Title: Dimethylarginine

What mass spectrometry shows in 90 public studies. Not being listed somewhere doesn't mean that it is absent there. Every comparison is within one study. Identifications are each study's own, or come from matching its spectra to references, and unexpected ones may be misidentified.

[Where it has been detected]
* liver (Mus musculus)  9 studies
* blood plasma (Homo sapiens)  8 studies
* blood plasma (Mus musculus)  5 studies
* feces (Homo sapiens)  4 studies
* heart (Mus musculus)  4 studies
* blood serum (Mus musculus)  4 studies
* cecal contents (Mus musculus)  3 studies
* kidney (Mus musculus)  3 studies
* urine (Homo sapiens)  2 studies
* blood serum (Homo sapiens)  2 studies
* A549 cells (Homo sapiens)  2 studies
* CD4+ T cells (Mus musculus)  2 studies
* CD8+ T cells (Mus musculus)  2 studies
* liver (Rattus norvegicus)  2 studies
* whole body (Apis mellifera)  1 study
* L1 larva (Caenorhabditis elegans)  1 study
* duodenum (Canis lupus familiaris)  1 study
* ileum (Canis lupus familiaris)  1 study
* colon (Canis lupus familiaris)  1 study
* rectum (Canis lupus familiaris)  1 study
* blood plasma (Canis lupus familiaris)  1 study
* feces (Canis lupus familiaris)  1 study
* larva (Danio rerio)  1 study
* head (Drosophila melanogaster)  1 study
* cultured cells (Eggerthella lenta)  1 study
* cultured cells (Fusobacterium nucleatum)  1 study
* prostate (Homo sapiens)  1 study
* cerebrospinal fluid (Homo sapiens)  1 study
* jejunum lumen (Homo sapiens)  1 study
* melanoma xenograft tumor (Homo sapiens with Mus musculus)  1 study
* blood platelets (Homo sapiens)  1 study
* HK-2 cells (Homo sapiens)  1 study
* 786-O cells (Homo sapiens)  1 study
* 786-M1A cells (Homo sapiens)  1 study
* 786-M2A cells (Homo sapiens)  1 study
* HOG cells (Homo sapiens)  1 study
* neutrophils (Homo sapiens)  1 study
* left ventricle (Homo sapiens)  1 study
* A549 cells (Homo sapiens with Rickettsia parkeri)  1 study
* esophagus (Homo sapiens)  1 study
* primary tumor (Homo sapiens)  1 study
* metastatic tumor (Homo sapiens)  1 study
* skin-derived cells (Homo sapiens)  1 study
* lymphoblastoid cells (Homo sapiens)  1 study
* HEK293 cells (Homo sapiens)  1 study
* MIA PaCa-2 cells (Homo sapiens)  1 study
* HEK293T cells (Homo sapiens)  1 study
* clear cell renal cell carcinoma (Homo sapiens)  1 study
* kidney (Homo sapiens)  1 study
* cerebellum (Homo sapiens)  1 study
* neural progenitor cells (Homo sapiens)  1 study
* iPSC-derived neural progenitor cells (Homo sapiens)  1 study
* iPSC-derived forebrain neurons (Homo sapiens)  1 study
* iPSC-derived forebrain excitatory neurons (Homo sapiens)  1 study
* glioma stem cells (Homo sapiens)  1 study
* tumor interstitial fluid (Mus musculus)  1 study
* intestinal epithelial cells (Mus musculus)  1 study
* Fh1fl/fl cells (Mus musculus)  1 study
* Fh1-/- cells (Mus musculus)  1 study
* kidney epithelial cells (Mus musculus)  1 study
* lung (Mus musculus)  1 study
* lung airways (Mus musculus)  1 study
* cecal contents (Mus musculus with Eggerthella lenta)  1 study
* large intestine contents (Mus musculus)  1 study
* large intestine contents (Mus musculus with Eggerthella lenta)  1 study
* small intestine contents (Mus musculus)  1 study
* small intestine contents (Mus musculus with Eggerthella lenta)  1 study
* small intestine (Mus musculus)  1 study
* embryonic liver (Mus musculus)  1 study
* embryonic cerebrospinal fluid (Mus musculus)  1 study
* brain (Mus musculus)  1 study
* Pfa1 cells (Mus musculus)  1 study
* feces (Mus musculus)  1 study
* cerebral cortex (Mus musculus)  1 study
* portal vein plasma (Mus musculus)  1 study
* small cell lung cancer cells (Mus musculus)  1 study
* skeletal muscle (Oryctolagus cuniculus)  1 study
* infected red blood cells (Plasmodium falciparum with Homo sapiens)  1 study
* cultured cells (Porphyromonas gingivalis)  1 study
* blood plasma (Rattus norvegicus)  1 study
* blood serum (Rattus norvegicus)  1 study
* adult female worms (Schistosoma mansoni)  1 study
* tachyzoites (Toxoplasma gondii)  1 study
* tadpole (Xenopus tropicalis)  1 study
* tail (Xenopus tropicalis)  1 study
* whole tadpole (Xenopus tropicalis)  1 study
* small intestine lumen (microbial community with Homo sapiens)  1 study
* stool (microbial community with Homo sapiens)  1 study
* feces (microbial community with Homo sapiens)  1 study

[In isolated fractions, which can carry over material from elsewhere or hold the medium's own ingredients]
* egg, polar extract (Apis mellifera)  1 study
* root exudate (Avena barbata)  1 study
* cultured cells, culture medium (Eggerthella lenta)  1 study
* cardiac fibroblasts, culture medium (Homo sapiens)  1 study
* neural progenitor cells, culture medium (Homo sapiens)  1 study
* heart interstitial fluid, interstitial fluid (Mus musculus)  1 study
* kidney interstitial fluid, interstitial fluid (Mus musculus)  1 study
* liver interstitial fluid, interstitial fluid (Mus musculus)  1 study
* lung interstitial fluid, interstitial fluid (Mus musculus)  1 study
* culture medium (Mus musculus)  1 study
* reactor water, culture medium (microbial community)  1 study

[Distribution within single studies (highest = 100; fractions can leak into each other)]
* Canis lupus familiaris: duodenum 100, ileum 77, colon 10, rectum 9
* Mus musculus: kidney interstitial fluid interstitial fluid 100, liver interstitial fluid interstitial fluid 39, heart interstitial fluid interstitial fluid 35, lung interstitial fluid interstitial fluid 30

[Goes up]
* serum of adult mice | TgLC vs TgL mice after tamoxifen, both fed | 1.5x (n=4)
* serum of adult mice | fasted vs fed in TgL mice after tamoxifen | 1.6x (n=4)
* cecal contents of 129S1/SvImJ mice | metronidazole vs placebo, both on high-fat diet | 4.6x (n=4)
* cecal contents of 129S1/SvImJ mice | vancomycin vs placebo, both on high-fat diet | 3.9x (n=4)
* cecal contents of C57BL/6J mice | vancomycin vs placebo, both on high-fat diet | 2x (n=4)
* culture supernatant of Eggerthella lenta in defined EDM1 medium | DSM 2243 culture vs uninoculated medium, both with 0 mM acetate at 50 h | 2x (n=3)
* culture supernatant of Eggerthella lenta in defined EDM1 medium | AB8n2 culture vs uninoculated medium, both with 0 mM acetate at 50 h | 2.5x (n=3)
* culture supernatant of Eggerthella lenta in defined EDM1 medium | Valencia culture vs uninoculated medium, both with 0 mM acetate at 50 h | 1.9x (n=3)
* culture medium conditioned by activated mouse OT-I CD8+ T cells vs cell culture medium without cells, incubated for 48 h | medium after 48 h of activated T cell culture vs blank medium at 48 h | 1.5x (n=3)
* human HEK293 cells grown in DMEM with 10% dialyzed FBS | 10 mM N-methyl-arginine vs PBS vehicle, in sgTomato control cells | 1.8x (n=3)
* human HEK293 cells grown in DMEM with 10% dialyzed FBS | 20 mM N-methyl-arginine vs PBS vehicle, in sgTomato control cells | 3.5x (n=3)
* human HEK293 cells grown in DMEM with 10% dialyzed FBS | 10 mM N-methyl-arginine vs PBS vehicle, in ALDH7A1 knockout cells | 1.9x (n=3)
* human HEK293 cells grown in DMEM with 10% dialyzed FBS | 20 mM N-methyl-arginine vs PBS vehicle, in ALDH7A1 knockout cells | 3.6x (n=3)
* microdissected lung airways of adult female BALB/c mice | house dust mite sensitization vs saline, filtered air | 1.8x (n=8)
* culture medium of Pfa1 mouse embryonic fibroblast cells | tamoxifen-induced GPX4 knockout (72 h) vs untreated | 4.3x (n=5)
* gastrocnemius muscle of adult rabbits fed a high-fat diet for 16 weeks | LPL transgenic vs wild type, both on a high-fat diet | 1.6x (n=9)
* small cell lung cancer cells derived from Rb1/Trp53 floxed (RP) mouse tumours | ASCL1-high neuroendocrine floaters vs ASCL1-low non-neuroendocrine stickers | 2.9x (n=10)

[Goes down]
* cecal contents of 129S1/SvImJ mice | high-fat diet (placebo water) vs chow diet | 4.3x (n=4)
* cecal contents of 129S6/SvEvTac mice | high-fat diet (placebo water) vs chow diet | 3.4x (n=4)
* cecal contents of C57BL/6J mice | high-fat diet (placebo water) vs chow diet | 3.6x (n=3)
* cecal contents of male 129S1 mice fed a high-fat diet vs cecal contents of male C57BL/6J mice fed a high-fat diet | 129S1 vs C57BL/6J | 2.4x (n=6)
* cecal contents of male 129S6 mice fed a high-fat diet vs cecal contents of male C57BL/6J mice fed a high-fat diet | 129S6 vs C57BL/6J | 1.8x (n=6)
* Porphyromonas gingivalis ATCC 33277 cells grown in TSB | curcumin vs untreated, 24 h anaerobic growth in TSB | 1.6x (n=3)
* feces of infants and young children | age 24 months vs birth | 3.8x (n=40)
* feces of female C57BL/6J mice bearing subcutaneous tumors | high-cellulose purified diet vs low-fiber purified diet, both with anti-PD-1 | 2.1x (n=6)
* feces of female C57BL/6J mice bearing subcutaneous tumors | high-cellulose purified diet with 1.9% inulin vs low-fiber purified diet, both with anti-PD-1 | 2.4x (n=6)
* intestinal epithelial cells from the proximal small intestine of adult Dars2 fl/fl mice | Dars2 knockout vs control, both Dars2 fl/fl mice given tamoxifen | 2.6x (n=8)
* human iPSC-derived forebrain excitatory neurons after 4 weeks of maturation | fragile X syndrome vs isogenic control | 2.8x (n=3)
* liver of adult male C57BL/6 mice | daytime feeding vs night feeding, collected at ZT23 | 1.7x (n=3)
* liver of adult male and female C57BL/6J mice | high-fat diet vs normal chow diet | 1.6x (n=39)

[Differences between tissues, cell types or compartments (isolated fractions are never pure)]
* gastrointestinal tract samples of dogs | colon vs ileum | 5.9x lower (n=6)
* Mus musculus tissue homogenate supernatant | galea vs brain, day 3 post-infection | 2.2x lower (n=5)
* Mus musculus interstitial fluid | kidney vs heart interstitial fluid | 2.1x higher (n=8)
* Mus musculus | liver vs heart | 1.7x lower (n=8)